== At3g06410, Zinc finger CCCH domain-containing protein 34, Arabidopsis thaliana [Q9SQU4] ==

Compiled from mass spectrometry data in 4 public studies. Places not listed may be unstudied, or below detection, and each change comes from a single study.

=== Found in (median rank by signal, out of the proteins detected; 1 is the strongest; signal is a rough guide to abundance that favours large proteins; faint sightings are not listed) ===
seedling [no. 4400 of 6800 (1 study)]
whole plant [no. 6000 of 10000 (1 study)]

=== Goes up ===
nitrogen starvation vs control with nitrogen, in atg5 knockout — Arabidopsis thaliana plants — quantified only in atg5 N starvation (n=4)

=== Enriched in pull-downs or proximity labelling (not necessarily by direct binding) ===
UV crosslinked vs non-crosslinked oligo(dT) capture — oligo(dT) RNA interactome capture pull-downs from leaves of mature Arabidopsis thaliana Col-0 plants — quantified only in UV crosslinked (n=4)